SPAC16C9.01c (Uncharacterized protein C16C9.01c) in Schizosaccharomyces pombe [Q09839]

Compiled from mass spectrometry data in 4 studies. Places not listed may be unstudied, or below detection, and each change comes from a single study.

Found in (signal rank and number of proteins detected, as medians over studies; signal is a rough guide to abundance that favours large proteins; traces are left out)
- cultured cells  #1400 of 3000 (2 studies, 1100 to 1700)

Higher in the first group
- phosphate-free medium for 4 h vs before starvation, in Schizosaccharomyces pombe whole-cell lysates: 1.7-fold
- phosphate-free medium for 8 h vs before starvation, in Schizosaccharomyces pombe whole-cell lysates: 2.4-fold
- phosphate-free medium for 12 h vs before starvation, in Schizosaccharomyces pombe whole-cell lysates: 2.8-fold
- phosphate-free medium for 24 h vs before starvation, in Schizosaccharomyces pombe whole-cell lysates: 3-fold
- phosphate starvation for 12 h vs phosphate-replete medium, in culture medium of Schizosaccharomyces pombe cells grown in defined synthetic medium for 12 h: 3.2-fold (n=3)